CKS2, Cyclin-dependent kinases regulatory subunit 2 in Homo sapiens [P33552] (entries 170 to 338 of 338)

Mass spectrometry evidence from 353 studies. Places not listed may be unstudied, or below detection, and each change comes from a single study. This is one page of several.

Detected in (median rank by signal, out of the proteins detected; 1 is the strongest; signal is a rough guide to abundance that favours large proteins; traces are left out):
LS1034 cells; #4600 of 7900 (1 study)
NT2 cells; #4100 of 6100 (2 studies, 1200 to 6900)
OCI-AML2 cells; #4100 of 6100 (1 study)
cholangiocytes; #4500 of 7500 (1 study)
ovarian tumor; #4900 of 8900 (1 study)
brain endothelial cells; #4900 of 8500 (1 study)
SUM159PT cells; #4200 of 6400 (3 studies, 1000 to 5000)
cultured cancer cells; #4800 of 8300 (1 study)
THP-1 cells; #4200 of 6100 (1 study)
LNCaP cells; #4400 of 6600 (3 studies, 1100 to 4500)
T-REx-293 cells; #4600 of 7100 (2 studies, 3200 to 5900)
LM2 cells; #4600 of 7100 (1 study)
ovarian clear cell carcinoma cells; #4300 of 6100 (1 study)
SaOS-2 cells; #4600 of 7000 (1 study)
WM239A cells; #4700 of 7200 (1 study)
umbilical vein endothelial cells; #4500 of 6700 (1 study)
MCF7 and T47D cells; #4800 of 7400 (1 study)
K029A cells; #4600 of 6600 (1 study)
MEG-01 cells; #4900 of 7400 (1 study)
SK-MEL-28 cells; #6100 of 11000 (1 study)
melanoma cells; #5100 of 7400 (1 study)
NB1 cells; #5500 of 8300 (2 studies, 4300 to 6600)
aortic endothelial cells; #5600 of 8600 (1 study)
colorectal tumor; #6200 of 10000 (1 study)
LP-1 cells; #5600 of 8100 (1 study)
kidney endothelial cells; #5800 of 8500 (1 study)
foreskin fibroblasts; #6200 of 8800 (1 study)
1321N1 cells; #7100 of 11000 (1 study)
LS180 cells; #7200 of 11000 (1 study)

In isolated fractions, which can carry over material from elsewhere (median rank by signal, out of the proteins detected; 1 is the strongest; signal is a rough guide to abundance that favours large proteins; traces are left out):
SW480 cells, culture medium; #490 of 5100 (1 study)
HEK293T cells, microsomes; #1500 of 5600 (1 study)
LS1034 cells, culture medium; #1600 of 5700 (1 study)

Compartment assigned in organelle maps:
cytosol; U2OS cells, HEK293 cells, SGBS preadipocytes
cytosol, including cytoskeleton; HCC827 cells

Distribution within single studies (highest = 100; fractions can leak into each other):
haematopoietic and lymphoid cancer cell lines 100, skin cancer cell lines 57, autonomic ganglia cancer cell lines 57, breast cancer cell lines 54, down to pleura cancer cell lines 22
RKO cells 100, induced pluripotent stem cells 60, HT-29 cells 58
NB4 cells 100, Kasumi-1 cells 91, KG-1a cells 77, MM6 cells 71, down to MOLM-13 cells 13
SH-4 cells 100, G-361 cells 75, SK-MEL-3 cells 36, SK-MEL-1 cells 29, down to A375 cells 3
HEK293T cells 100, Jurkat cells 78, SK-N-AS cells 36, CAL-33 cells 28
Huh7 cells 100, HuH-6 cells 85, HLF cells 68, Hep3B cells 57, down to SNU-387 cells 10
BLM cells 100, SK-MEL-147 cells 40, SK-MEL-2 cells 39, NCI-H1975 cells 38, down to K562 cells 11
HPAC cells 100, AsPC-1 cells 74, PANC-1 cells 55, MIA PaCa-2 cells 38, down to SW1990 cells 23
Huh7 cells 100, Huh-6 cells 85, HLF cells 68, Hep3B cells 56, down to SNU-387 cells 10
NCI-H1975 cells culture medium 100, NCI-H1437 cells culture medium 22, NCI-H23 cells culture medium 19
PANC-1 cells 100, PANC-1 and stellate cell co-culture 89

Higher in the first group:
gemcitabine plus JNK-IN-8 vs gemcitabine alone, in human A375 melanoma cells: 1.6x (n=3)
NS1 G184R vs NS1 G184 virus (S103/I106 background), in human A549 cells: 3.8x (n=6)
NS1 G184R vs NS1 G184 virus (F103/M106 background), in human A549 cells: 13x (n=6)
NS1 G184R vs NS1 G184 virus (dsRNA-binding mutant, F103/M106 background), in human A549 cells: 13x (n=6)
second-passage xenograft vs primary sample, in FACS-purified hCD45+ hCD33+ leukemic blasts from acute myeloid leukemia: quantified only in Xenograft P2 (n=5)
EBV infection (2 days) vs uninfected, in primary B cells isolated from human peripheral blood and cultured: 2.5x (n=3)
EBV infection (4 days) vs uninfected, in primary B cells isolated from human peripheral blood and cultured: 9.1x (n=3)
EBV infection (7 days) vs uninfected, in primary B cells isolated from human peripheral blood and cultured: 7.1x (n=3)
EBV infection (14 days) vs uninfected, in primary B cells isolated from human peripheral blood and cultured: 5.1x (n=3)
EBV infection (28 days) vs uninfected, in primary B cells isolated from human peripheral blood and cultured: 5.2x (n=3)
IFNα2a vs untreated, in USP18 knockout, in human HAP1 cells: 1.8x (n=3)
indisulam (24 h) vs DMSO, in human HCT116 cells: 1.8x (n=6)
ATPAF1, ATPAF2 and FMC1 triple knockout vs wild type, in mitoplasts from human HEK293 cells: 1.8x (n=2)
chronic heat stress 39 °C for 1 day vs 37 °C, wild type, in human HEK293T cells: 3.2x (n=3)
chronic heat stress 39 °C for 4 days vs 37 °C, wild type, in human HEK293T cells: 2.1x (n=3)
chronic heat stress 39 °C for 4 days vs 37 °C, Hsp90α knockout, in human HEK293T cells: 2.2x (n=3)
chronic heat stress 39 °C for 4 days vs 37 °C, Hsp90β knockout, in human HEK293T cells: 2x (n=3)
MG132 vs DMSO in complete medium, in human HEK293T cells: 1.9x (n=4)
MLN4924 vs DMSO in complete medium, in human HEK293T cells: 1.5x (n=4)
MG132 vs DMSO in cysteine-free medium, in human HEK293T cells: 2.2x (n=4)
MG132 (from 2 h after infection) vs no MG132, in vaccinia virus infection at 12 h, in human HFFF-TERT fibroblasts: 2.5x (n=3)
15 h (M/early G1) vs 0 h after release from palbociclib arrest, in human hTERT-RPE-1 cells synchronised with palbociclib: 1.8x (n=2)
iPSC 201B7 vs parental dermal fibroblasts, in human induced pluripotent stem cells 201B7 vs human dermal fibroblasts HDF1388 in culture: 2.7x (n=3)
day 1 vs day 0 of doxycycline-induced NGN3 differentiation, in human NGN3-inducible iPSC-derived neurons (NGN3m line) differentiated in culture: 3.3x (n=3)
pitavastatin plus GGPP vs pitavastatin alone, in BRAF-inhibitor resistant cells, in human K029A melanoma cells: 1.9x (n=3)
JNJ-64619178 plus indisulam (96 h) vs DMSO, in human PSN1 pancreatic cancer cells: 1.8x (n=8)
palbociclib alone (enlarged) vs palbociclib plus Torin1 for 6 days, in human RPE1 cells arrested in G1 with palbociclib: 2x (n=3)
enlarged cells vs contact-inhibited cells, both in palbociclib for 6 days, in human RPE1 cells arrested in G1 with palbociclib: 1.7x (n=3)
VZV infection (48 h) vs uninfected, in human SK-N-BE2 neuroblastoma cells: 3.4x (n=12)
VZV infection (30 h) vs uninfected, in human SK-N-BE2 neuroblastoma cells: 2x (n=4)

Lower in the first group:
6 Gy irradiation (48 h) vs untreated, in PBRM1 knockout cells, in human 1BR3-hTERT immortalized fibroblasts: 2x (n=2)
vemurafenib (24 h) vs untreated, in human A375 melanoma cells: 2.3x (n=3)
PR8 wild-type influenza A virus infection vs mock, in human A549 cells: 4x (n=6)
PR8 virus with NS1 F103/M106 infection vs mock, in human A549 cells: 8.3x (n=6)
A. baumannii outer membrane vesicles (100 μg/ml, 3 h) vs PBS, in human A549 lung epithelial cells: 2x (n=5)
dexamethasone (1 µM, 48 h) vs untreated, in human A549 lung adenocarcinoma cells: 1.6x (n=4)
4 Gy ionizing radiation vs unirradiated, both control siRNA, in human A549 lung carcinoma cells: 2.2x (n=3)
4 Gy ionizing radiation vs unirradiated, both PRDX6 knockdown, in human A549 lung carcinoma cells: 3.3x (n=3)
SARS-CoV-2 infection (24 h) vs mock, in human A549-ACE2 cells: 2.3x (n=4)
LPS (24 h) vs untreated, in differentiated polarized monolayers of human ARPE-19 cells: 1.8x (n=3)
20 µM E2 vs untreated, in human BT474 breast cancer cells: 2.1x (n=4)
cortical organoids (IDMA medium) vs undifferentiated iPSCs, in 10-week cortical organoids differentiated from human induced pluripotent stem cells vs human induced pluripotent stem cells (UCLiOO017-A-1 line): quantified only in iPSC (n=3)
FBL knockdown vs scrambled control, 96 h, in cultured human cells: 1.4x (n=3)
conversion into adipocyte-like cells vs non-converted fibroblasts, in normal human dermal fibroblasts cultured in vitro: 4.1x (n=6)
GC7 vs untreated, in human DU145 prostate cancer cells: quantified only in DU145 control (n=3)
YRDC knockdown vs control knockdown, both in high threonine medium, in human GSC456 glioblastoma stem cells: 1.4x (n=4)
TM9SF2 knockdown vs non-targeting shRNA control, in human H460 lung cancer cells: 1.6x (n=3)
gefitinib-resistant HCC827/GR vs parental HCC827, in human HCC827 lung adenocarcinoma cells: 8.5x (n=3)
20 µM berberine vs DMSO control, in human HCT116 colon cancer cells: 2.4x (n=3, technical repeats)
40 µM berberine vs DMSO control, in human HCT116 colon cancer cells: 2.3x (n=3, technical repeats)
BI03058451 (1 µM, 24 h) vs DMSO, in human HEK293 cells: 2.2x (n=3)
cycloheximide (100 µg/ml, 24 h) vs DMSO, in human HEK293 cells: 2.1x (n=3)
CC-885 (1 µM, 24 h) vs DMSO, in human HEK293 cells: 2.1x (n=3)
hypoxia (1% O2, 1 week) vs normoxia (21% O2), in human HEK293 wild-type cells: 1.7x (n=3)
doxycycline-induced SPG7 E409Q vs uninduced (DMSO), in human HEK cells with inducible His-tagged SPG7: 2.7x (n=5)
diclofenac plus interleukin-6 vs interleukin-6 alone, in human HepG2 hepatoma cells: 2.1x (n=3)
diclofenac vs DMSO vehicle, in human HepG2 hepatoma cells: 2.7x (n=3)
PRMT6 knockout vs none, both in JMJD5 knockout cells, in human HepG2 cells: 2.2x (n=3)
vaccinia virus 12 h vs 18 h mock, in human HFFF-TERT fibroblasts: 2.4x (n=3)
vaccinia virus 18 h vs 18 h mock, in human HFFF-TERT fibroblasts: 3x (n=3)
CD44 siRNA knockdown vs control, in human Hs578T breast cancer cells: 1.4x (n=3)
RSL3 vs vehicle (DMSO), in human HT-1080 fibrosarcoma cells: 1.4x (n=3)
PHD2 and GSTP1 double knockout vs control, in human HT29 colorectal cancer cells: 3x (n=3)
MERS-CoV infection (24 h) vs mock, in human Huh7 hepatoma cells: 1.4x (n=3)
dengue virus 2 infection vs mock, in empty-vector control cells, in human Huh7.5 hepatoma cells transduced with lentivirus: 2x (n=5)
replicative senescent vs proliferative, in NP-40-soluble fraction of human IMR90 lung fibroblasts: 2.4x (n=4)
replicative senescent vs proliferative, both ATP-supplemented, in NP-40-soluble fraction of human IMR90 lung fibroblasts: 2.9x (n=4)
Inflachromene (5 days) vs untreated, in proliferative early-passage human IMR90 lung fibroblasts: quantified only in untreated (n=3)
DMAG-17 (3 days) vs untreated, in proliferative early-passage human IMR90 lung fibroblasts: 2x (n=3)
serum starvation (0.01% FBS, 1 day) vs complete medium, in proliferative early-passage human IMR90 lung fibroblasts: 5.1x (n=3)
hydrogen peroxide (2 h, lysed 24 h later) vs untreated, in proliferative early-passage human IMR90 lung fibroblasts: 2x (n=3)
induced hepatocytes vs iPSCs, both control, in induced hepatocytes differentiated from human iPSCs in culture vs human induced pluripotent stem cells: quantified only in iPSC control (n=5)
day 14 of neuronal induction vs undifferentiated iPSCs, in human iPSC-derived cells carrying doxycycline-inducible NGN2, cultured feeder-free: 6.8x (n=3)
day 60 vs day 5 of maturation, wild type, in human iPSC-derived cardiomyocytes: quantified only in WT day 5 (n=3)
day 60 vs day 5 of maturation, cTnC D65A mutant, in human iPSC-derived cardiomyocytes: quantified only in D65A day 5 (n=3)
day 17 of differentiation vs day 0, in human induced pluripotent stem cells differentiated into keratinocytes in culture: 3.1x (n=5)
day 5 vs day 0 of doxycycline-induced NGN3 differentiation, in human NGN3-inducible iPSC-derived neurons (NGN3m line) differentiated in culture: quantified only in Day 0 (n=3)
day 5 vs day 3 of doxycycline-induced NGN3 differentiation, in human NGN3-inducible iPSC-derived neurons (NGN3m line) differentiated in culture: quantified only in Day 3 (n=3)
day 4 of differentiation vs day 0 iPSCs, in human Ff-I01 iPSCs differentiated into hepatocyte-like cells in 2D culture: 2.1x (n=2)
day 7 of differentiation vs day 0 iPSCs, in human Ff-I01 iPSCs differentiated into hepatocyte-like cells in 2D culture: 3x (n=3)
day 9 of differentiation vs day 0 iPSCs, in human Ff-I01 iPSCs differentiated into hepatocyte-like cells in 2D culture: 2.3x (n=3)
day 11 of differentiation vs day 0 iPSCs, in human Ff-I01 iPSCs differentiated into hepatocyte-like cells in 2D culture: 3.7x (n=3); this study has 3 more such comparisons
pitavastatin (24 h) vs DMSO, in BRAF-inhibitor resistant cells, in human K029A melanoma cells: 1.7x (n=3)
chronic BRAF-inhibitor resistant vs parental, both DMSO-treated, in human K029A melanoma cells: 1.9x (n=3)
differentiation day 1 (24 h) vs proliferating myoblasts (day -1), in immortalized human KM155C25 skeletal muscle satellite cells: 1.5x (n=3)
differentiation day 2 (48 h) vs proliferating myoblasts (day -1), in immortalized human KM155C25 skeletal muscle satellite cells: 2.1x (n=3)
differentiation day 3 (72 h) vs proliferating myoblasts (day -1), in immortalized human KM155C25 skeletal muscle satellite cells: 2.1x (n=3)
differentiation day 4 (96 h) vs proliferating myoblasts (day -1), in immortalized human KM155C25 skeletal muscle satellite cells: 2.1x (n=3)
compound T (48 h) vs DMSO, in human LNCaP cells: 23x (n=3)
day 15 of differentiation vs day 0, wild type, in human LUHMES cells differentiated towards neurons in culture: quantified only in WT day 0 (n=3)
STARD7 shRNA knockdown vs control shRNA, in human MCF7 breast cancer cells: 4.2x (n=3)
cisplatin-resistant vs cisplatin-sensitive, in human MDA-MB-231 triple-negative breast cancer cells: 1.5x (n=3)
palbociclib (7 days) vs DMSO, in serum-containing medium, in human MDA-MB-231 breast cancer cells: 2x (n=2)
palbociclib (7 days) vs DMSO, serum-free medium for the last 24 h, in human MDA-MB-231 breast cancer cells: 1.5x (n=3)
radioresistant vs parental (radiosensitive), in human MDA-MB-231 triple-negative breast cancer cells: 2.3x (n=3)
doxycycline-induced CTTN knockdown vs uninduced, in Mel-167 circulating melanoma tumor cell line with doxycycline-inducible CTTN shRNA: 2.6x (n=3)
E14 (1 µM, 18 h) vs DMSO, in human MM.1S multiple myeloma cells: 3.3x (n=4)
IFN-γ (24 h) vs no IFN-γ, both with negative control siRNA, in human NCI-H1944 lung adenocarcinoma cells: 1.4x (n=3)
IFN-γ (48 h) vs no IFN-γ, both with negative control siRNA, in human NCI-H1944 lung adenocarcinoma cells: 1.8x (n=3)
IFN-γ (24 h) vs no IFN-γ, both with PTP4A1 siRNA, in human NCI-H1944 lung adenocarcinoma cells: 1.9x (n=3)
IFN-γ (48 h) vs no IFN-γ, both with PTP4A1 siRNA, in human NCI-H1944 lung adenocarcinoma cells: 2.2x (n=3)
compound T (48 h) vs DMSO, in human NCI-H660 cells: 1.8x (n=3)
PRLX-93936 (500 nM, 10 h) vs DMSO, in human PANC-1 pancreatic cancer cells: 2.5x (n=3)
sotorasib (5 days) vs DMSO, in human pancreatic ductal adenocarcinoma cells: 1.7x (n=3)
day 59 duct-like organoids vs day 13 pancreatic progenitors, in pancreatic cells differentiated in vitro from human embryonic stem cell line HUES8: 2.1x (n=3)
5 uM brequinar (24 h) vs DMSO, in human PaTu-8902 pancreatic cancer cells: 1.5x (n=3)
β-boswellic acid (50 µM, 48 h) vs untreated, in human PC-3 prostate cancer cells: 3.5x (n=3)
palbociclib 6 days vs 2 days, in human RPE1 cells arrested in G1 with palbociclib: 1.4x (n=3)
differentiated vs undifferentiated, wild type, in human SH-SY5Y neuroblastoma cells: 3.8x (n=3)
CDS2 knockout vs control sgRNA, in human SK-MEL-2 melanoma cells: 1.5x (n=4)
500 nM decitabine vs untreated, in human SKOV3-IP1 ovarian cancer cells: 18x (n=3)
FB23-2 (8 µM, 24 h) vs DMSO, in patient-derived SU-DIPGXIII diffuse midline glioma cells: quantified only in DMSO control (n=3)
hypoxia vs normoxia, both at pH 6.4, in human SW1222 colorectal cancer cells: 2.5x (n=3)
acidic pH 6.4 vs pH 7.4, both in hypoxia, in human SW1222 colorectal cancer cells: 2.1x (n=3)
Nutlin-3a (24 h) vs DMSO, in parental cells, in human U2OS osteosarcoma cells: 1.7x (n=10)
Nutlin-3a (24 h) vs DMSO, in RFX7 knock-out cells, in human U2OS osteosarcoma cells: 3.7x (n=10)
100 mM ethanol for 48 h vs untreated, in human VL-17A cells (HepG2 derivative overexpressing alcohol dehydrogenase and CYP2E1): 2.5x (n=5)
TA shRNA knockdown vs no knockdown, both with doxycycline for 9 days, in human WaGa Merkel cell carcinoma cells: quantified only in control (n=3)

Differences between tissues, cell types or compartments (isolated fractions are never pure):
nucleus vs cytoplasm in mock-infected cells, in Homo sapiens cultured cells: quantified only in mock cytoplasm (n=4)
foreskin fibroblasts vs HS980 embryonic stem cells, in Homo sapiens: 1.9x lower (n=3)
immortalized HCMEC/D3 cells vs primary HBMVEC, in Homo sapiens: 3x higher (n=3)
HepG2 cells vs PH5CH hepatocytes, in Homo sapiens: 3.1x lower (n=3)
RKO cells vs iPSCs, in Homo sapiens: 1.6x higher (n=3)

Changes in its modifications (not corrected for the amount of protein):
Y17 phosphotyrosine (P33552): BTK L528W vs wild-type BTK, both DMSO-treated, in human TMD8 lymphoma cells expressing BTK: 2x lower (n=2)